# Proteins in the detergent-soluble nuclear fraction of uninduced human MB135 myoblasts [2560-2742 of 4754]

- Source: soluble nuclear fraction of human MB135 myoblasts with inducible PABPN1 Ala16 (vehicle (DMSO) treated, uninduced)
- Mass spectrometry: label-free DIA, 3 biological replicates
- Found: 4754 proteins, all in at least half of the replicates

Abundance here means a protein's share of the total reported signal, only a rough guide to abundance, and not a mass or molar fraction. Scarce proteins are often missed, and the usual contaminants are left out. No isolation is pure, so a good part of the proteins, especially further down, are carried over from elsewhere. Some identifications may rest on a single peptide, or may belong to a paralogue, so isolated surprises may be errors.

- MYH7 Myosin-7 — 20 ppm, known location: cytoplasm and myofibril
- CCDC59 Thyroid transcription factor 1-associated protein 26 — 20 ppm, known location: nucleus
- UAP1/UAP1L1 UDP-N-acetylhexosamine pyrophosphorylase — 20 ppm, known location: cytoplasm and cytosol
- ZMYM2 Zinc finger MYM-type protein 2 — 20 ppm, known location: nucleus
- DOCK6/DOCK7 Dedicator of cytokinesis protein 6 — 20 ppm, known location: cytoplasm and perinuclear region
- KDELR1/KDELR2 ER lumen protein-retaining receptor 1 — 20 ppm, known location: Golgi and cytoplasmic vesicle
- SPOUT1 28S rRNA (uridine-N(3))-methyltransferase — 20 ppm, known location: cytoplasm and cytoskeleton
- RAPH1 Ras-associated and pleckstrin homology domains-containing protein 1 — 20 ppm, known location: cell membrane and cell projection
- PYM1 Partner of Y14 and mago — 20 ppm, known location: cytoplasm and nucleus
- HLTF Helicase-like transcription factor — 20 ppm, known location: cytoplasm and nucleus
- TMEM167A Protein kish-A — 20 ppm, known location: Golgi
- MED4 Mediator of RNA polymerase II transcription subunit 4 — 20 ppm, known location: nucleus
- CCDC137 Coiled-coil domain-containing protein 137 — 20 ppm, known location: chromosome
- OTUD4 OTU domain-containing protein 4 — 20 ppm, known location: cytoplasm and nucleus
- ARHGEF7/ARHGEF6 Rho guanine nucleotide exchange factor 7 — 20 ppm, known location: cell junction and focal adhesion
- JAM3 Junctional adhesion molecule C — 20 ppm, known location: cell membrane and cell junction
- CIC Protein capicua homolog — 20 ppm, known location: nucleus
- ARL8B ADP-ribosylation factor-like protein 8B — 20 ppm, known location: late endosome membrane and lysosome
- LDB3 LIM domain-binding protein 3 — 20 ppm, known location: cytoplasm and perinuclear region
- BRD2 Bromodomain-containing protein 2 — 20 ppm, known location: nucleus and chromosome
- NFYC Nuclear transcription factor Y subunit gamma — 20 ppm, known location: nucleus
- ELF2 ETS-related transcription factor Elf-2 — 20 ppm, known location: nucleus
- CDK2 Cyclin-dependent kinase 2 — 20 ppm, known location: cytoplasm and cytoskeleton
- PRR3 Proline-rich protein 3 — 20 ppm
- CKB Creatine kinase B-type — 20 ppm, known location: cytoplasm and cytosol
- TMEM30A Cell cycle control protein 50A — 20 ppm, known location: membrane and cell membrane
- PRPS2/PRPS1 Ribose-phosphate pyrophosphokinase 2 — 20 ppm
- CDK5RAP3 CDK5 regulatory subunit-associated protein 3 — 20 ppm, known location: endoplasmic reticulum and cytoplasm
- RFLNA Refilin-A — 20 ppm, known location: cytoplasm and cytoskeleton
- NTM Neurotrimin — 20 ppm, known location: cell membrane
- MYL11 Myosin regulatory light chain 11 — 20 ppm, detected in 2 of 3
- DYSF/MYOF Dysferlin — 20 ppm, known location: cell membrane and sarcolemma
- CETN2 Centrin-2 — 20 ppm, known location: cytoplasm and cytoskeleton
- BUD13 BUD13 homolog — 20 ppm, known location: nucleus
- ZC3H7B Zinc finger CCCH domain-containing protein 7B — 20 ppm, known location: nucleus
- EXOC4 Exocyst complex component 4 — 20 ppm, known location: midbody and midbody ring
- TAF7 Transcription initiation factor TFIID subunit 7 — 20 ppm, known location: nucleus
- AIMP2 Aminoacyl tRNA synthase complex-interacting multifunctional protein 2 — 20 ppm, known location: cytoplasm and cytosol
- NLE1 Notchless protein homolog 1 — 20 ppm, known location: nucleus and nucleolus
- TAOK1/TAOK3 Serine/threonine-protein kinase TAO1 — 20 ppm, known location: cytoplasm
- FOXK1 Forkhead box protein K1 — 20 ppm, known location: nucleus and cytoplasm
- MAD1L1 Mitotic spindle assembly checkpoint protein MAD1 — 20 ppm, known location: nucleus and chromosome
- C11orf68 UPF0696 protein C11orf68 — 20 ppm
- RNASEH2A Ribonuclease H2 subunit A — 20 ppm, known location: nucleus
- PCBP4 Poly(rC)-binding protein 4 — 20 ppm, known location: cytoplasm
- SUCLG2 Succinate--CoA ligase [GDP-forming] subunit beta, mitochondrial — 20 ppm, known location: mitochondrion
- ZNF318 Zinc finger protein 318 — 20 ppm, known location: nucleus
- CDIPT CDP-diacylglycerol--inositol 3-phosphatidyltransferase — 20 ppm, known location: endoplasmic reticulum and cell membrane
- MSH6 DNA mismatch repair protein Msh6 — 20 ppm, known location: nucleus and chromosome
- CDCA5 Sororin — 20 ppm, known location: nucleus and chromosome
- WARS1 Tryptophan--tRNA ligase, cytoplasmic — 20 ppm, known location: cytoplasm
- C2orf49 Ashwin — 20 ppm, known location: nucleus
- INO80E INO80 complex subunit E — 20 ppm, known location: nucleus
- IGF2 Insulin-like growth factor 2 — 20 ppm, known location: secreted
- KARS1 Lysine--tRNA ligase — 20 ppm, known location: cytoplasm and cytosol
- SNX9 Sorting nexin-9 — 20 ppm, known location: cytoplasmic vesicle membrane and cell membrane
- PAIP1 Polyadenylate-binding protein-interacting protein 1 — 20 ppm, known location: cytoplasm
- C11orf54 Ester hydrolase C11orf54 — 20 ppm, known location: nucleus and cytoplasm
- EIF2D Eukaryotic translation initiation factor 2D — 20 ppm, known location: cytoplasm
- AGO1 Protein argonaute-1 — 20 ppm, known location: cytoplasm and p-body
- DCLK1 Serine/threonine-protein kinase DCLK1 — 20 ppm
- PFAS Phosphoribosylformylglycinamidine synthase — 20 ppm, known location: cytoplasm
- APOL2 Apolipoprotein L2 — 20 ppm, known location: cytoplasm
- TMED5 Transmembrane emp24 domain-containing protein 5 — 20 ppm, known location: endoplasmic reticulum and Golgi
- PPIE Peptidyl-prolyl cis-trans isomerase E — 20 ppm, known location: nucleus
- SEC11A Signal peptidase complex catalytic subunit SEC11A — 20 ppm, known location: endoplasmic reticulum
- ZNF280D Zinc finger protein 280D — 19 ppm, known location: nucleus
- ZNF598 E3 ubiquitin-protein ligase ZNF598 — 19 ppm, known location: cytoplasm and cytosol
- ILVBL 2-hydroxyacyl-CoA lyase 2 — 19 ppm, known location: endoplasmic reticulum
- STBD1 Starch-binding domain-containing protein 1 — 19 ppm, known location: preautophagosomal structure membrane and endoplasmic reticulum
- AMOTL1 Angiomotin-like protein 1 — 19 ppm, known location: cell junction and tight junction
- PGM2L1 Glucose 1,6-bisphosphate synthase — 19 ppm, known location: cytoplasm and cytosol
- LMF2 Lipase maturation factor 2 — 19 ppm, detected in 2 of 3, known location: endoplasmic reticulum
- IGF2R Cation-independent mannose-6-phosphate receptor — 19 ppm, known location: Golgi and endosome membrane
- CRYZ Quinone oxidoreductase — 19 ppm, known location: cytoplasm
- GUSB Beta-glucuronidase — 19 ppm, known location: lysosome
- ARHGEF17 Rho guanine nucleotide exchange factor 17 — 19 ppm
- EPHB2/EPHA7 Ephrin type-B receptor 2 — 19 ppm, detected in 2 of 3, known location: cell membrane and cell projection
- PTPN9 Tyrosine-protein phosphatase non-receptor type 9 — 19 ppm, known location: cytoplasm
- GIGYF2 GRB10-interacting GYF protein 2 — 19 ppm
- SCML2 Sex comb on midleg-like protein 2 — 19 ppm, known location: nucleus
- ASCC2 Activating signal cointegrator 1 complex subunit 2 — 19 ppm, known location: nucleus
- PRDM10 PR domain zinc finger protein 10 — 19 ppm, known location: nucleus
- PRMT3 Protein arginine N-methyltransferase 3 — 19 ppm, known location: cytoplasm and cytosol
- RAP2B Ras-related protein Rap-2b — 19 ppm, known location: recycling endosome membrane
- GTF2B Transcription initiation factor IIB — 19 ppm, known location: nucleus and chromosome
- INTS12 Integrator complex subunit 12 — 19 ppm, known location: nucleus
- SRPK1 SRSF protein kinase 1 — 19 ppm, known location: cytoplasm and nucleus
- MED17 Mediator of RNA polymerase II transcription subunit 17 — 19 ppm, known location: nucleus
- RBM27 RNA-binding protein 27 — 19 ppm, known location: cytoplasm and nucleus
- TRPM4 Transient receptor potential cation channel subfamily M member 4 — 19 ppm, known location: cell membrane and endoplasmic reticulum
- NELFE Negative elongation factor E — 19 ppm, known location: nucleus and chromosome
- TAF4 Transcription initiation factor TFIID subunit 4 — 19 ppm, known location: nucleus
- NDUFA6 NADH dehydrogenase [ubiquinone] 1 alpha subcomplex subunit 6 — 19 ppm, known location: mitochondrion
- GALK1 Galactokinase — 19 ppm
- SMAP1 Stromal membrane-associated protein 1 — 19 ppm, detected in 2 of 3, known location: cell membrane
- SLU7 Pre-mRNA-splicing factor SLU7 — 19 ppm, known location: nucleus and cytoplasm
- TMEM237 Transmembrane protein 237 — 19 ppm, known location: membrane and cell projection
- JCHAIN Immunoglobulin J chain — 19 ppm, known location: secreted
- PPP4C/PPP2CA Serine/threonine-protein phosphatase 4 catalytic subunit — 19 ppm, known location: cytoplasm and nucleus
- NR2F1/NR2F2 COUP transcription factor 1 — 19 ppm, known location: nucleus
- TSG101 Tumor susceptibility gene 101 protein — 19 ppm, known location: cytoplasm and early endosome membrane
- NCSTN Nicastrin — 19 ppm, known location: membrane and cytoplasmic vesicle membrane
- TMEM33 Transmembrane protein 33 — 19 ppm, known location: endoplasmic reticulum and melanosome
- YEATS2 YEATS domain-containing protein 2 — 19 ppm, known location: nucleus
- PRDM2 PR domain zinc finger protein 2 — 19 ppm, known location: nucleus
- CST3 Cystatin-C — 19 ppm, known location: secreted
- LAP3 Cytosol aminopeptidase — 19 ppm, known location: cytoplasm
- CNOT2 CCR4-NOT transcription complex subunit 2 — 19 ppm, known location: cytoplasm and nucleus
- KIRREL1 Kin of IRRE-like protein 1 — 19 ppm, known location: cell membrane
- GBA1 Lysosomal acid glucosylceramidase — 19 ppm, known location: lysosome
- CAAP1 Caspase activity and apoptosis inhibitor 1 — 19 ppm
- NSL1 Kinetochore-associated protein NSL1 homolog — 19 ppm, known location: nucleus and chromosome
- PUS7 Pseudouridylate synthase 7 homolog — 19 ppm, detected in 2 of 3, known location: nucleus
- NMNAT1 Nicotinamide/nicotinic acid mononucleotide adenylyltransferase 1 — 19 ppm, known location: nucleus
- EPX Eosinophil peroxidase — 19 ppm, known location: cytoplasmic granule
- RBM6 RNA-binding protein 6 — 19 ppm, known location: nucleus
- TRAM2 Translocating chain-associated membrane protein 2 — 19 ppm, known location: membrane
- AKT3 RAC-gamma serine/threonine-protein kinase — 19 ppm, known location: nucleus and cytoplasm
- LARP4 La-related protein 4 — 19 ppm, known location: cytoplasm and stress granule
- POLR2D DNA-directed RNA polymerase II subunit RPB4 — 19 ppm, known location: nucleus
- MED13 Mediator of RNA polymerase II transcription subunit 13 — 19 ppm, known location: nucleus
- PWWP3A PWWP domain-containing DNA repair factor 3A — 19 ppm, known location: nucleus
- CLPX ATP-dependent clpX-like chaperone, mitochondrial — 19 ppm, known location: mitochondrion
- ANP32E Acidic leucine-rich nuclear phosphoprotein 32 family member E — 19 ppm, known location: cytoplasm and nucleus
- CNOT3 CCR4-NOT transcription complex subunit 3 — 19 ppm, known location: cytoplasm and nucleus
- TM9SF3 Transmembrane 9 superfamily member 3 — 19 ppm, known location: membrane
- DOCK7 Dedicator of cytokinesis protein 7 — 19 ppm, known location: cell projection and axon
- GRSF1 G-rich sequence factor 1 — 19 ppm, known location: mitochondrion and cytoplasm
- MMTAG2 Multiple myeloma tumor-associated protein 2 — 19 ppm, detected in 2 of 3
- OTUB1 Ubiquitin thioesterase OTUB1 — 18 ppm, known location: cytoplasm
- TPRN Taperin — 18 ppm, known location: cell projection and stereocilium
- TRIM25 E3 ubiquitin/ISG15 ligase TRIM25 — 18 ppm, known location: cytoplasm and stress granule
- PRKACA/PRKACB cAMP-dependent protein kinase catalytic subunit alpha — 18 ppm, known location: cytoplasm and cell membrane
- ZFP91 E3 ubiquitin-protein ligase ZFP91 — 18 ppm, known location: nucleus
- SPART Spartin — 18 ppm, known location: cytoplasm and midbody
- MSL1 Male-specific lethal 1 homolog — 18 ppm, known location: nucleus and nucleoplasm
- BPNT1 3'(2'),5'-bisphosphate nucleotidase 1 — 18 ppm
- SLC25A13 Electrogenic aspartate/glutamate antiporter SLC25A13, mitochondrial — 18 ppm, known location: mitochondrion
- FNBP4 Formin-binding protein 4 — 18 ppm
- LAMTOR2 Ragulator complex protein LAMTOR2 — 18 ppm, known location: late endosome membrane and lysosome
- TAF6 Transcription initiation factor TFIID subunit 6 — 18 ppm, known location: nucleus
- ARFGAP1 ADP-ribosylation factor GTPase-activating protein 1 — 18 ppm, known location: cytoplasm and Golgi
- FKBP4 Peptidyl-prolyl cis-trans isomerase FKBP4 — 18 ppm, known location: cytoplasm and cytosol
- TULP3 Tubby-related protein 3 — 18 ppm, known location: nucleus and cell membrane
- XPNPEP1 Xaa-Pro aminopeptidase 1 — 18 ppm, known location: cytoplasm and cytosol
- CDYL Chromodomain Y-like protein — 18 ppm, known location: nucleus and chromosome
- SCAMP1 Secretory carrier-associated membrane protein 1 — 18 ppm, known location: Golgi and recycling endosome membrane
- PITRM1 Presequence protease, mitochondrial — 18 ppm, known location: mitochondrion
- KGD4 Alpha-ketoglutarate dehydrogenase component 4 — 18 ppm, known location: mitochondrion
- PHRF1 PHD and RING finger domain-containing protein 1 — 18 ppm
- NOL8 Nucleolar protein 8 — 18 ppm, known location: nucleus and nucleolus
- RFX5 DNA-binding protein RFX5 — 18 ppm, known location: nucleus
- ACOT8 Acyl-coenzyme A thioesterase 8 — 18 ppm, known location: peroxisome
- DMPK Myotonin-protein kinase — 18 ppm, known location: endoplasmic reticulum and nucleus
- OPTN Optineurin — 18 ppm, known location: cytoplasm and perinuclear region
- PDCD10 Programmed cell death protein 10 — 18 ppm, known location: cytoplasm and Golgi
- ATL3 Atlastin-3 — 18 ppm, known location: endoplasmic reticulum
- SLC1A5 Neutral amino acid transporter B(0) — 18 ppm, known location: cell membrane and melanosome
- ARHGAP22 Rho GTPase-activating protein 22 — 18 ppm, known location: cytoplasm and nucleus
- MTNAP1 Mitochondrial nucleoid-associated protein 1 — 18 ppm, known location: mitochondrion
- CHMP2A Charged multivesicular body protein 2a — 18 ppm, known location: late endosome membrane and nucleus
- DTX3L E3 ubiquitin-protein ligase DTX3L — 18 ppm, known location: cytoplasm and nucleus
- SDAD1 Protein SDA1 homolog — 18 ppm, known location: nucleus and nucleolus
- PPP2R5C Serine/threonine-protein phosphatase 2A 56 kDa regulatory subunit gamma isoform — 18 ppm, known location: nucleus and chromosome
- HERC4 Probable E3 ubiquitin-protein ligase HERC4 — 18 ppm, known location: cytoplasm and cytosol
- CXXC1 CXXC-type zinc finger protein 1 — 18 ppm, known location: nucleus
- FRG1 Protein FRG1 — 18 ppm, known location: nucleus and cajal body
- ADD1 Alpha-adducin — 18 ppm, known location: cytoplasm and cytoskeleton
- EMC4 ER membrane protein complex subunit 4 — 18 ppm, known location: endoplasmic reticulum
- SETD1A Histone-lysine N-methyltransferase SETD1A — 18 ppm, known location: nucleus and chromosome
- PPM1A Protein phosphatase 1A — 18 ppm, detected in 2 of 3, known location: nucleus and cytoplasm
- GNL2 Nucleolar GTP-binding protein 2 — 18 ppm, known location: nucleus and nucleolus
- CWC22 Pre-mRNA-splicing factor CWC22 homolog — 18 ppm, known location: nucleus
- RDH5 Retinol dehydrogenase 5 — 18 ppm, known location: endoplasmic reticulum
- PHC3 Polyhomeotic-like protein 3 — 18 ppm, known location: nucleus
- SERINC1 Serine incorporator 1 — 18 ppm, known location: endoplasmic reticulum
- RBMX2 RNA-binding motif protein, X-linked 2 — 18 ppm, known location: nucleus
- ZC3H4 Zinc finger CCCH domain-containing protein 4 — 18 ppm, known location: chromosome
- SMC2 Structural maintenance of chromosomes protein 2 — 18 ppm, known location: nucleus and cytoplasm
- NANS N-acetylneuraminate-9-phosphate synthase — 18 ppm
- VANGL1 Vang-like protein 1 — 18 ppm, known location: cell membrane
- MPHOSPH6 M-phase phosphoprotein 6 — 18 ppm, known location: nucleus and nucleolus